# ZEAMMB73_Zm00001d024952, Aconitate hydratase in Zea mays [A0A1D6J321]

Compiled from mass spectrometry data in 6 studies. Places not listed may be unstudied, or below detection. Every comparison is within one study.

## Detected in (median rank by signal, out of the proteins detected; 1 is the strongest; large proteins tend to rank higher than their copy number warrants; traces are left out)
root [#360 of 1600 (2 studies, 290 to 430)]
root (Zea mays with Herbaspirillum seropedicae) [#330 of 1000 (1 study)]
callus [#840 of 1400 (1 study)]
leaf [#930 of 1700 (1 study)]

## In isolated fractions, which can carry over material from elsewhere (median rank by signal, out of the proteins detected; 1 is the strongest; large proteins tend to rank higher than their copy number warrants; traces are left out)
leaf, depleted of abundant proteins [#210 of 2100 (1 study)]

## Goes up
RuBisCO-depleted leaf extracts of maize inbred B73 | drought (10 days) vs well-watered, in inbred B73 | 2.4× (n=3)